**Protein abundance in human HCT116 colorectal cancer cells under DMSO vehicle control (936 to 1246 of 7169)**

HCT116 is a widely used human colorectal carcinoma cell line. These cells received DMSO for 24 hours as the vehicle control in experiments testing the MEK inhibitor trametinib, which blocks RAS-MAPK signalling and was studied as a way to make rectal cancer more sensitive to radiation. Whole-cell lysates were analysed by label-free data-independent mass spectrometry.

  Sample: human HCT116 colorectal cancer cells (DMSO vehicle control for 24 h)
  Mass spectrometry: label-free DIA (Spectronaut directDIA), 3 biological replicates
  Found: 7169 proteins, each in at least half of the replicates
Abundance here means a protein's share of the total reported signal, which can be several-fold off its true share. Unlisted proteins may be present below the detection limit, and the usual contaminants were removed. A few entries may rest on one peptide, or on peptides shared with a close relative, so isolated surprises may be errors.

| rank | gene name | accession | description | share (ppm) |
| --- | --- | --- | --- | --- |
| 936 | ACTR2 | P61160 | Actin-related protein 2 | 170 |
| 937 | UBE2D2 | P62837 | Ubiquitin-conjugating enzyme E2 D2 | 170 |
| 938 | CAPZA2 | P47755 | F-actin-capping protein subunit alpha-2 | 170 |
| 939 | RBBP4 | Q09028 | Histone-binding protein RBBP4 | 170 |
| 940 | EPHA2 | P29317 | Ephrin type-A receptor 2 | 170 |
| 941 | GNPDA1 | P46926 | Glucosamine-6-phosphate deaminase 1 | 170 |
| 942 | ANXA7 | P20073 | Annexin A7 | 170 |
| 943 | BLMH | Q13867 | Bleomycin hydrolase | 170 |
| 944 | METAP2 | P50579 | Methionine aminopeptidase 2 | 170 |
| 945 | RBX1 | P62877 | E3 ubiquitin-protein ligase RBX1 | 170 |
| 946 | TECR | Q9NZ01 | Very-long-chain enoyl-CoA reductase | 170 |
| 947 | DPP3 | Q9NY33 | Dipeptidyl peptidase 3 | 170 |
| 948 | TCOF1 | Q13428 | Treacle protein | 170 |
| 949 | ABCB8 | Q9NUT2 | Mitochondrial potassium channel ATP-binding subunit | 170 |
| 950 | PRPF40A | O75400 | Pre-mRNA-processing factor 40 homolog A | 170 |
| 951 | SSR4 | P51571 | Translocon-associated protein subunit delta | 170 |
| 952 | SPIC | Q8N5J4 | Transcription factor Spi-C | 170 |
| 953 | DDX24 | Q9GZR7 | ATP-dependent RNA helicase DDX24 | 170 |
| 954 | RPS24 | P62847 | Small ribosomal subunit protein eS24 | 170 |
| 955 | GPD2 | P43304 | Glycerol-3-phosphate dehydrogenase, mitochondrial | 170 |
| 956 | LGALS3BP | Q08380 | Galectin-3-binding protein | 170 |
| 957 | AFG2A | Q8NB90 | ATPase family gene 2 protein homolog A | 170 |
| 958 | OGA | O60502 | Protein O-GlcNAcase | 170 |
| 959 | EIF3M | Q7L2H7 | Eukaryotic translation initiation factor 3 subunit M | 170 |
| 960 | MCM4 | P33991 | DNA replication licensing factor MCM4 | 170 |
| 961 | ECHS1 | P30084 | Enoyl-CoA hydratase, mitochondrial | 170 |
| 962 | HK1 | P19367 | Hexokinase-1 | 160 |
| 963 | CARM1 | Q86X55 | Histone-arginine methyltransferase CARM1 | 160 |
| 964 | AFG3L2 | Q9Y4W6 | Mitochondrial inner membrane m-AAA protease component AFG3L2 | 160 |
| 965 | ABCF1 | Q8NE71 | ATP-binding cassette sub-family F member 1 | 160 |
| 966 | BMS1 | Q14692 | Ribosome biogenesis protein BMS1 homolog | 160 |
| 967 | MUC1 | P15941 | Mucin-1 | 160 |
| 968 | PABPC4 | Q13310 | Polyadenylate-binding protein 4 | 160 |
| 969 | G3BP1 | Q13283 | Ras GTPase-activating protein-binding protein 1 | 160 |
| 970 | GLRX3 | O76003 | Glutaredoxin-3 | 160 |
| 971 | UBE2M | P61081 | NEDD8-conjugating enzyme Ubc12 | 160 |
| 972 | SARS1 | P49591 | Serine--tRNA ligase, cytoplasmic | 160 |
| 973 | MATR3 | A8MXP9 | Matrin-3 | 160 |
| 974 | SUMO1 | P63165 | Small ubiquitin-related modifier 1 | 160 |
| 975 | IDH3B | O43837 | Isocitrate dehydrogenase [NAD] subunit beta, mitochondrial | 160 |
| 976 | EFCAB14 | O75071 | EF-hand calcium-binding domain-containing protein 14 | 160 |
| 977 | SMARCC1 | Q92922 | SWI/SNF complex subunit SMARCC1 | 160 |
| 978 | NUP205 | Q92621 | Nuclear pore complex protein Nup205 | 160 |
| 979 | HIGD1A | Q9Y241 | HIG1 domain family member 1A, mitochondrial | 160 |
| 980 | DNPEP | Q9ULA0 | Aspartyl aminopeptidase | 160 |
| 981 | UBE2V2 | Q15819 | Ubiquitin-conjugating enzyme E2 variant 2 | 160 |
| 982 | PAPSS1 | O43252 | Bifunctional 3'-phosphoadenosine 5'-phosphosulfate synthase 1 | 160 |
| 983 | SPAG9 | O60271 | C-Jun-amino-terminal kinase-interacting protein 4 | 160 |
| 984 | DCTN2 | Q13561 | Dynactin subunit 2 | 160 |
| 985 | SRSF10 | O75494 | Serine/arginine-rich splicing factor 10 | 160 |
| 986 | RAB21 | Q9UL25 | Ras-related protein Rab-21 | 160 |
| 987 | POLR2H | P52434 | DNA-directed RNA polymerases I, II, and III subunit RPABC3 | 160 |
| 988 | TRIM25 | Q14258 | E3 ubiquitin/ISG15 ligase TRIM25 | 160 |
| 989 | DCAF1 | Q9Y4B6 | DDB1- and CUL4-associated factor 1 | 160 |
| 990 | S100A14 | Q9HCY8 | Protein S100-A14 | 160 |
| 991 | CPSF3 | Q9UKF6 | Cleavage and polyadenylation specificity factor subunit 3 | 160 |
| 992 | CD44 | P16070 | CD44 antigen | 160 |
| 993 | AP3D1 | O14617 | AP-3 complex subunit delta-1 | 160 |
| 994 | CKMT1A | P12532 | Creatine kinase U-type, mitochondrial | 160 |
| 995 | COLGALT1 | Q8NBJ5 | Procollagen galactosyltransferase 1 | 160 |
| 996 | UAP1 | Q16222 | UDP-N-acetylhexosamine pyrophosphorylase | 160 |
| 997 | CDK11B | P21127 | Cyclin-dependent kinase 11B | 160 |
| 998 | LSM12 | Q3MHD2 | Protein LSM12 | 160 |
| 999 | MLEC | Q14165 | Malectin | 160 |
| 1000 | DDX19A | Q9NUU7 | ATP-dependent RNA helicase DDX19A | 160 |
| 1001 | AP1G1 | O43747 | AP-1 complex subunit gamma-1 | 160 |
| 1002 | DDX17 | Q92841 | Probable ATP-dependent RNA helicase DDX17 | 160 |
| 1003 | GNAS | P63092 | Guanine nucleotide-binding protein G(s) subunit alpha isoforms short | 160 |
| 1004 | DDX27 | Q96GQ7 | Probable ATP-dependent RNA helicase DDX27 | 160 |
| 1005 | DNAJA1 | P31689 | DnaJ homolog subfamily A member 1 | 160 |
| 1006 | SNRNP70 | P08621 | U1 small nuclear ribonucleoprotein 70 kDa | 160 |
| 1007 | ESD | P10768 | S-formylglutathione hydrolase | 160 |
| 1008 | ECI1 | P42126 | Enoyl-CoA delta isomerase 1, mitochondrial | 160 |
| 1009 | SRSF11 | Q05519 | Serine/arginine-rich splicing factor 11 | 160 |
| 1010 | NIPSNAP2 | O75323 | Protein NipSnap homolog 2 | 160 |
| 1011 | FKBP3 | Q00688 | Peptidyl-prolyl cis-trans isomerase FKBP3 | 160 |
| 1012 | RBM8A | Q9Y5S9 | RNA-binding protein 8A | 160 |
| 1013 | RAC1 | P63000 | Ras-related C3 botulinum toxin substrate 1 | 160 |
| 1014 | SAMM50 | Q9Y512 | Sorting and assembly machinery component 50 homolog | 160 |
| 1015 | ACTR1A | P61163 | Alpha-centractin | 160 |
| 1016 | QDPR | P09417 | Dihydropteridine reductase | 160 |
| 1017 | CIRBP | Q14011 | Cold-inducible RNA-binding protein | 160 |
| 1018 | RSU1 | Q15404 | Ras suppressor protein 1 | 160 |
| 1019 | ATP11A | P98196 | Phospholipid-transporting ATPase IH | 160 |
| 1020 | RPA1 | P27694 | Replication protein A 70 kDa DNA-binding subunit | 160 |
| 1021 | CHP1 | Q99653 | Calcineurin B homologous protein 1 | 160 |
| 1022 | ALDH1B1 | P30837 | Aldehyde dehydrogenase X, mitochondrial | 160 |
| 1023 | DNM2 | P50570 | Dynamin-2 | 160 |
| 1024 | SEC23IP | Q9Y6Y8 | SEC23-interacting protein | 160 |
| 1025 | IMMT | Q16891 | MICOS complex subunit MIC60 | 160 |
| 1026 | EPB41L2 | O43491 | Band 4.1-like protein 2 | 160 |
| 1027 | OXA1L | Q15070 | Mitochondrial inner membrane protein OXA1L | 160 |
| 1028 | EHD4 | Q9H223 | EH domain-containing protein 4 | 160 |
| 1029 | MRPL45 | Q9BRJ2 | Large ribosomal subunit protein mL45 | 160 |
| 1030 | PNN | Q9H307 | Pinin | 160 |
| 1031 | KPNA3 | O00505 | Importin subunit alpha-4 | 160 |
| 1032 | CDH1 | P12830 | Cadherin-1 | 160 |
| 1033 | SLC25A1 | P53007 | Tricarboxylate transport protein, mitochondrial | 160 |
| 1034 | PYGL | P06737 | Glycogen phosphorylase, liver form | 160 |
| 1035 | DCTPP1 | Q9H773 | dCTP pyrophosphatase 1 | 160 |
| 1036 | UNC45A | Q9H3U1 | Protein unc-45 homolog A | 160 |
| 1037 | LAMP1 | P11279 | Lysosome-associated membrane glycoprotein 1 | 160 |
| 1038 | STK39 | Q9UEW8 | STE20/SPS1-related proline-alanine-rich protein kinase | 160 |
| 1039 | SRP14 | P37108 | Signal recognition particle 14 kDa protein | 150 |
| 1040 | CARS1 | P49589 | Cysteine--tRNA ligase, cytoplasmic | 150 |
| 1041 | PFDN5 | Q99471 | Prefoldin subunit 5 | 150 |
| 1042 | DEK | P35659 | Protein DEK | 150 |
| 1043 | XPO1 | O14980 | Exportin-1 | 150 |
| 1044 | PTGES2 | Q9H7Z7 | Prostaglandin E synthase 2 | 150 |
| 1045 | AAAS | Q9NRG9 | Aladin | 150 |
| 1046 | TIA1 | P31483 | Cytotoxic granule associated RNA binding protein TIA1 | 150 |
| 1047 | ETFA | P13804 | Electron transfer flavoprotein subunit alpha, mitochondrial | 150 |
| 1048 | HSP90AA5P | Q58FG0 | Putative heat shock protein HSP 90-alpha A5 | 150 |
| 1049 | MOGS | Q13724 | Mannosyl-oligosaccharide glucosidase | 150 |
| 1050 | COPS7A | Q9UBW8 | COP9 signalosome complex subunit 7a | 150 |
| 1051 | TMEM70 | Q9BUB7 | Transmembrane protein 70, mitochondrial | 150 |
| 1052 | HPCAL1 | P37235 | Hippocalcin-like protein 1 | 150 |
| 1053 | NDUFA13 | Q9P0J0 | NADH dehydrogenase [ubiquinone] 1 alpha subcomplex subunit 13 | 150 |
| 1054 | HCFC1 | P51610 | Host cell factor 1 | 150 |
| 1055 | DNAJC7 | Q99615 | DnaJ homolog subfamily C member 7 | 150 |
| 1056 | LRBA | A0A494C1L5 | Lipopolysaccharide-responsive and beige-like anchor protein | 150 |
| 1057 | NSUN2 | Q08J23 | RNA cytosine C(5)-methyltransferase NSUN2 | 150 |
| 1058 | GMPR2 | Q9P2T1 | GMP reductase 2 | 150 |
| 1059 | PDP1 | Q9P0J1 | [Pyruvate dehydrogenase [acetyl-transferring]]-phosphatase 1, mitochondrial | 150 |
| 1060 | SPCS2 | Q15005 | Signal peptidase complex subunit 2 | 150 |
| 1061 | NCKAP1 | Q9Y2A7 | Nck-associated protein 1 | 150 |
| 1062 | DCXR | Q7Z4W1 | L-xylulose reductase | 150 |
| 1063 | HARS2 | P49590 | Histidine--tRNA ligase, mitochondrial | 150 |
| 1064 | PSMB7 | Q99436 | Proteasome subunit beta type-7 | 150 |
| 1065 | ECHDC1 | Q9NTX5 | Ethylmalonyl-CoA decarboxylase | 150 |
| 1066 | MRRF | Q96E11 | Ribosome-recycling factor, mitochondrial | 150 |
| 1067 | PRKAR1A | P10644 | cAMP-dependent protein kinase type I-alpha regulatory subunit | 150 |
| 1068 | BAZ1B | Q9UIG0 | Tyrosine-protein kinase BAZ1B | 150 |
| 1069 | TWF2 | Q6IBS0 | Twinfilin-2 | 150 |
| 1070 | CTBP2 | P56545 | C-terminal-binding protein 2 | 150 |
| 1071 | DNAJC9 | Q8WXX5 | DnaJ homolog subfamily C member 9 | 150 |
| 1072 | DIABLO | Q9NR28 | Diablo IAP-binding mitochondrial protein | 150 |
| 1073 | KLHDC4 | Q8TBB5 | Kelch domain-containing protein 4 | 150 |
| 1074 | CAT | P04040 | Catalase | 150 |
| 1075 | CKAP5 | Q14008 | Cytoskeleton-associated protein 5 | 150 |
| 1076 | HDHD5 | Q9BXW7 | Haloacid dehalogenase-like hydrolase domain-containing 5 | 150 |
| 1077 | SMARCA1 | P28370 | SWI/SNF-related matrix-associated actin-dependent regulator of chromatin subfamily A member 1 | 150 |
| 1078 | IMPDH1 | P20839 | Inosine-5'-monophosphate dehydrogenase 1 | 150 |
| 1079 | POLR2B | P30876 | DNA-directed RNA polymerase II subunit RPB2 | 150 |
| 1080 | GSTK1 | Q9Y2Q3 | Glutathione S-transferase kappa 1 | 150 |
| 1081 | GYG1 | P46976 | Glycogenin-1 | 150 |
| 1082 | DLAT | P10515 | Dihydrolipoyllysine-residue acetyltransferase component of pyruvate dehydrogenase complex, mitochondrial | 150 |
| 1083 | LYPLA1 | O75608 | Acyl-protein thioesterase 1 | 150 |
| 1084 | LSM2 | Q9Y333 | U6 snRNA-associated Sm-like protein LSm2 | 150 |
| 1085 | FLNC | Q14315 | Filamin-C | 150 |
| 1086 | HMGB2 | P26583 | High mobility group protein B2 | 150 |
| 1087 | SPTAN1 | Q13813 | Spectrin alpha chain, non-erythrocytic 1 | 150 |
| 1088 | ME2 | P23368 | NAD-dependent malic enzyme, mitochondrial | 150 |
| 1089 | COX7C | P15954 | Cytochrome c oxidase subunit 7C, mitochondrial | 150 |
| 1090 | FKBP9 | O95302 | Peptidyl-prolyl cis-trans isomerase FKBP9 | 150 |
| 1091 | PLCB3 | Q01970 | 1-phosphatidylinositol 4,5-bisphosphate phosphodiesterase beta-3 | 150 |
| 1092 | SEC22B | O75396 | Vesicle-trafficking protein SEC22b | 150 |
| 1093 | RAB5B | P61020 | Ras-related protein Rab-5B | 150 |
| 1094 | CRIP1 | P50238 | Cysteine-rich protein 1 | 150 |
| 1095 | DSTN | P60981 | Destrin | 150 |
| 1096 | AKR1A1 | P14550 | Aldo-keto reductase family 1 member A1 | 150 |
| 1097 | COPS2 | P61201 | COP9 signalosome complex subunit 2 | 150 |
| 1098 | OXCT1 | P55809 | Succinyl-CoA:3-ketoacid coenzyme A transferase 1, mitochondrial | 150 |
| 1099 | ABCF2 | Q9UG63 | ATP-binding cassette sub-family F member 2 | 150 |
| 1100 | ACAP2 | Q15057 | Arf-GAP with coiled-coil, ANK repeat and PH domain-containing protein 2 | 150 |
| 1101 | RAB11B | Q15907 | Ras-related protein Rab-11B | 150 |
| 1102 | ARL1 | P40616 | ADP-ribosylation factor-like protein 1 | 150 |
| 1103 | UQCRQ | O14949 | Cytochrome b-c1 complex subunit 8 | 150 |
| 1104 | NHERF1 | O14745 | Na(+)/H(+) exchange regulatory cofactor NHE-RF1 | 150 |
| 1105 | DRG1 | Q9Y295 | Developmentally-regulated GTP-binding protein 1 | 150 |
| 1106 | ASPH | Q12797 | Aspartyl/asparaginyl beta-hydroxylase | 150 |
| 1107 | RPS15 | K7EM56 | 40S ribosomal protein S15 | 150 |
| 1108 | SPCS3 | P61009 | Signal peptidase complex subunit 3 | 150 |
| 1109 | WARS1 | P23381 | Tryptophan--tRNA ligase, cytoplasmic | 140 |
| 1110 | NOC3L | Q8WTT2 | Nucleolar complex protein 3 homolog | 140 |
| 1111 | UGP2 | Q16851 | UTP--glucose-1-phosphate uridylyltransferase | 140 |
| 1112 | UTP4 | Q969X6 | U3 small nucleolar RNA-associated protein 4 homolog | 140 |
| 1113 | OTUB1 | Q96FW1 | Ubiquitin thioesterase OTUB1 | 140 |
| 1114 | YBX3 | P16989 | Y-box-binding protein 3 | 140 |
| 1115 | CSNK2A2 | P19784 | Casein kinase II subunit alpha' | 140 |
| 1116 | MAT2B | Q9NZL9 | Methionine adenosyltransferase 2 subunit beta | 140 |
| 1117 | BAIAP2 | Q9UQB8 | BAR/IMD domain-containing adapter protein 2 | 140 |
| 1118 | XPOT | O43592 | Exportin-T | 140 |
| 1119 | CDCP1 | Q9H5V8 | CUB domain-containing protein 1 | 140 |
| 1120 | ADISSP | Q9GZN8 | Adipose-secreted signaling protein | 140 |
| 1121 | NPLOC4 | Q8TAT6 | Nuclear protein localization protein 4 homolog | 140 |
| 1122 | CAV1 | Q03135 | Caveolin-1 | 140 |
| 1123 | PPID | Q08752 | Peptidyl-prolyl cis-trans isomerase D | 140 |
| 1124 | NUDT12 | Q9BQG2 | NAD-capped RNA hydrolase NUDT12 | 140 |
| 1125 | SEC11A | P67812 | Signal peptidase complex catalytic subunit SEC11A | 140 |
| 1126 | UBA2 | Q9UBT2 | SUMO-activating enzyme subunit 2 | 140 |
| 1127 | TRIP13 | Q15645 | Pachytene checkpoint protein 2 homolog | 140 |
| 1128 | NUP160 | Q12769 | Nuclear pore complex protein Nup160 | 140 |
| 1129 | EPCAM | P16422 | Epithelial cell adhesion molecule | 140 |
| 1130 | RAD23B | P54727 | UV excision repair protein RAD23 homolog B | 140 |
| 1131 | MRPS27 | Q92552 | Small ribosomal subunit protein mS27 | 140 |
| 1132 | ATP6V1B2 | P21281 | V-type proton ATPase subunit B, brain isoform | 140 |
| 1133 | ACP1 | P24666 | Low molecular weight phosphotyrosine protein phosphatase | 140 |
| 1134 | ABHD14B | Q96IU4 | Putative protein-lysine deacylase ABHD14B | 140 |
| 1135 | YME1L1 | Q96TA2 | ATP-dependent zinc metalloprotease YME1L1 | 140 |
| 1136 | FH | P07954 | Fumarate hydratase, mitochondrial | 140 |
| 1137 | PLOD3 | O60568 | Multifunctional procollagen lysine hydroxylase and glycosyltransferase LH3 | 140 |
| 1138 | TRIM72 | Q6ZMU5 | Tripartite motif-containing protein 72 | 140 |
| 1139 | TP53BP1 | Q12888 | TP53-binding protein 1 | 140 |
| 1140 | SART3 | A0A499FI31 | Squamous cell carcinoma antigen recognized by T-cells 3 | 140 |
| 1141 | UBA6 | A0AVT1 | Ubiquitin-like modifier-activating enzyme 6 | 140 |
| 1142 | COPE | O14579 | Coatomer subunit epsilon | 140 |
| 1143 | PRKACB | P22694 | cAMP-dependent protein kinase catalytic subunit beta | 140 |
| 1144 | ASF1B | Q9NVP2 | Histone chaperone ASF1B | 140 |
| 1145 | COG1 | Q8WTW3 | Conserved oligomeric Golgi complex subunit 1 | 140 |
| 1146 | TNPO3 | Q9Y5L0 | Transportin-3 | 140 |
| 1147 | ACSL4 | O60488 | Long-chain-fatty-acid--CoA ligase 4 | 140 |
| 1148 | ELAC2 | Q9BQ52 | Zinc phosphodiesterase ELAC protein 2 | 140 |
| 1149 | HSPA4L | O95757 | Heat shock 70 kDa protein 4L | 140 |
| 1150 | TSR1 | Q2NL82 | Pre-rRNA-processing protein TSR1 homolog | 140 |
| 1151 | COPZ1 | P61923 | Coatomer subunit zeta-1 | 140 |
| 1152 | TRAF6 | Q9Y4K3 | TNF receptor-associated factor 6 | 140 |
| 1153 | CSNK1A1 | P48729 | Casein kinase I isoform alpha | 140 |
| 1154 | ACIN1 | S4R3H4 | Apoptotic chromatin condensation inducer in the nucleus | 140 |
| 1155 | AP3B1 | O00203 | AP-3 complex subunit beta-1 | 140 |
| 1156 | SQOR | Q9Y6N5 | Sulfide:quinone oxidoreductase, mitochondrial | 140 |
| 1157 | NUP98 | P52948 | Nuclear pore complex protein Nup98-Nup96 | 140 |
| 1158 | STXBP2 | Q15833 | Syntaxin-binding protein 2 | 140 |
| 1159 | CPT1A | P50416 | Carnitine O-palmitoyltransferase 1, liver isoform | 140 |
| 1160 | MRPL24 | Q96A35 | Large ribosomal subunit protein uL24m | 140 |
| 1161 | COPS4 | Q9BT78 | COP9 signalosome complex subunit 4 | 140 |
| 1162 | SDHB | P21912 | Succinate dehydrogenase [ubiquinone] iron-sulfur subunit, mitochondrial | 140 |
| 1163 | CSTF2 | P33240 | Cleavage stimulation factor subunit 2 | 140 |
| 1164 | SERPINB5 | P36952 | Serpin B5 | 140 |
| 1165 | AAR2 | Q9Y312 | Protein AAR2 homolog | 140 |
| 1166 | SRP72 | O76094 | Signal recognition particle subunit SRP72 | 140 |
| 1167 | EXOSC10 | Q01780 | Exosome complex component 10 | 140 |
| 1168 | TIMM44 | O43615 | Mitochondrial import inner membrane translocase subunit TIM44 | 140 |
| 1169 | MOB1A | Q9H8S9 | MOB kinase activator 1A | 140 |
| 1170 | UGGT1 | Q9NYU2 | UDP-glucose:glycoprotein glucosyltransferase 1 | 140 |
| 1171 | JPT1 | Q9UK76 | Jupiter microtubule associated homolog 1 | 140 |
| 1172 | RRAS2 | P62070 | Ras-related protein R-Ras2 | 140 |
| 1173 | STK24 | Q9Y6E0 | Serine/threonine-protein kinase 24 | 140 |
| 1174 | KIF5C | O60282 | Kinesin heavy chain isoform 5C | 140 |
| 1175 | VPS33A | Q96AX1 | Vacuolar protein sorting-associated protein 33A | 140 |
| 1176 | PSMD5 | Q16401 | 26S proteasome non-ATPase regulatory subunit 5 | 140 |
| 1177 | SEC24C | P53992 | Protein transport protein Sec24C | 140 |
| 1178 | ATP6V0D1 | P61421 | V-type proton ATPase subunit d 1 | 140 |
| 1179 | PDE12 | Q6L8Q7 | 2',5'-phosphodiesterase 12 | 140 |
| 1180 | SCFD1 | Q8WVM8 | Sec1 family domain-containing protein 1 | 140 |
| 1181 | UQCR10 | Q9UDW1 | Cytochrome b-c1 complex subunit 9 | 140 |
| 1182 | PSMB3 | P49720 | Proteasome subunit beta type-3 | 140 |
| 1183 | AP1M1 | Q9BXS5 | AP-1 complex subunit mu-1 | 140 |
| 1184 | MSH6 | P52701 | DNA mismatch repair protein Msh6 | 140 |
| 1185 | GGCT | O75223 | Gamma-glutamylcyclotransferase | 140 |
| 1186 | GAPVD1 | Q14C86 | GTPase-activating protein and VPS9 domain-containing protein 1 | 140 |
| 1187 | NANS | Q9NR45 | N-acetylneuraminate-9-phosphate synthase | 140 |
| 1188 | UBLCP1 | Q8WVY7 | Ubiquitin-like domain-containing CTD phosphatase 1 | 140 |
| 1189 | MRPL21 | Q7Z2W9 | Large ribosomal subunit protein bL21m | 140 |
| 1190 | CBX1 | P83916 | Chromobox protein homolog 1 | 140 |
| 1191 | MYBBP1A | Q9BQG0 | Myb-binding protein 1A | 140 |
| 1192 | SLC25A22 | Q9H936 | Mitochondrial glutamate carrier 1 | 140 |
| 1193 | TENM1 | Q9UKZ4 | Teneurin-1 | 140 |
| 1194 | DDX56 | Q9NY93 | Probable ATP-dependent RNA helicase DDX56 | 140 |
| 1195 | GBF1 | Q92538 | Golgi-specific brefeldin A-resistance guanine nucleotide exchange factor 1 | 130 |
| 1196 | BYSL | Q13895 | Bystin | 130 |
| 1197 | UBR4 | Q5T4S7 | E3 ubiquitin-protein ligase UBR4 | 130 |
| 1198 | NAE1 | Q13564 | NEDD8-activating enzyme E1 regulatory subunit | 130 |
| 1199 | SRI | P30626 | Sorcin | 130 |
| 1200 | PRDM9/PRDM7 | Q9NQV7 | Histone-lysine N-methyltransferase PRDM9 | 130 |
| 1201 | AP2S1 | P53680 | AP-2 complex subunit sigma | 130 |
| 1202 | POLR1C | O15160 | DNA-directed RNA polymerases I and III subunit RPAC1 | 130 |
| 1203 | ITGA3 | P26006 | Integrin alpha-3 | 130 |
| 1204 | PAK2 | Q13177 | Serine/threonine-protein kinase PAK 2 | 130 |
| 1205 | MRPL37 | Q9BZE1 | Large ribosomal subunit protein mL37 | 130 |
| 1206 | SAE1 | Q9UBE0 | SUMO-activating enzyme subunit 1 | 130 |
| 1207 | NT5E | P21589 | 5'-nucleotidase | 130 |
| 1208 | POLR2E | P19388 | DNA-directed RNA polymerases I, II, and III subunit RPABC1 | 130 |
| 1209 | MYDGF | Q969H8 | Myeloid-derived growth factor | 130 |
| 1210 | SF3A3 | Q12874 | Splicing factor 3A subunit 3 | 130 |
| 1211 | HNRNPH3 | P31942 | Heterogeneous nuclear ribonucleoprotein H3 | 130 |
| 1212 | F11R | Q9Y624 | Junctional adhesion molecule A | 130 |
| 1213 | NDRG1 | Q92597 | Protein NDRG1 | 130 |
| 1214 | PPP2R2A | P63151 | Serine/threonine-protein phosphatase 2A 55 kDa regulatory subunit B alpha isoform | 130 |
| 1215 | EPS8L2 | Q9H6S3 | Epidermal growth factor receptor kinase substrate 8-like protein 2 | 130 |
| 1216 | NUBP2 | Q9Y5Y2 | Cytosolic Fe-S cluster assembly factor NUBP2 | 130 |
| 1217 | NRAS | P01111 | GTPase NRas | 130 |
| 1218 | EIF2S2 | P20042 | Eukaryotic translation initiation factor 2 subunit 2 | 130 |
| 1219 | NOL6 | Q9H6R4 | Nucleolar protein 6 | 130 |
| 1220 | NUMA1 | Q14980 | Nuclear mitotic apparatus protein 1 | 130 |
| 1221 | NUP37 | Q8NFH4 | Nucleoporin Nup37 | 130 |
| 1222 | ISG15 | P05161 | Ubiquitin-like protein ISG15 | 130 |
| 1223 | ACO2 | Q99798 | Aconitate hydratase, mitochondrial | 130 |
| 1224 | BCAP31 | P51572 | B-cell receptor-associated protein 31 | 130 |
| 1225 | TXNDC5 | Q8NBS9 | Thioredoxin domain-containing protein 5 | 130 |
| 1226 | DDX1 | Q92499 | ATP-dependent RNA helicase DDX1 | 130 |
| 1227 | SNRPA1 | P09661 | U2 small nuclear ribonucleoprotein A' | 130 |
| 1228 | GHITM | Q9H3K2 | Growth hormone-inducible transmembrane protein | 130 |
| 1229 | MTCH2 | Q9Y6C9 | Mitochondrial carrier homolog 2 | 130 |
| 1230 | RPL18A | Q02543 | Large ribosomal subunit protein eL20 | 130 |
| 1231 | RAB18 | Q9NP72 | Ras-related protein Rab-18 | 130 |
| 1232 | SLC25A6 | P12236 | ADP/ATP translocase 3 | 130 |
| 1233 | TRA2A | Q13595 | Transformer-2 protein homolog alpha | 130 |
| 1234 | YTHDF2 | Q9Y5A9 | YTH domain-containing family protein 2 | 130 |
| 1235 | RLIG1 | Q8N999 | RNA ligase 1 | 130 |
| 1236 | NAA15 | Q9BXJ9 | N-alpha-acetyltransferase 15, NatA auxiliary subunit | 130 |
| 1237 | MRPL22 | Q9NWU5 | Large ribosomal subunit protein uL22m | 130 |
| 1238 | PAIP1 | Q9H074 | Polyadenylate-binding protein-interacting protein 1 | 130 |
| 1239 | MT-ATP6 | P00846 | ATP synthase F(0) complex subunit a | 130 |
| 1240 | RPL30 | P62888 | Large ribosomal subunit protein eL30 | 130 |
| 1241 | PACC1 | Q9H813 | Proton-activated chloride channel | 130 |
| 1242 | NOL11 | Q9H8H0 | Nucleolar protein 11 | 130 |
| 1243 | NUP107 | P57740 | Nuclear pore complex protein Nup107 | 130 |
| 1244 | ARPC2 | O15144 | Actin-related protein 2/3 complex subunit 2 | 130 |
| 1245 | ADD3 | Q9UEY8 | Gamma-adducin | 130 |
| 1246 | EML4 | Q9HC35 | Echinoderm microtubule-associated protein-like 4 | 130 |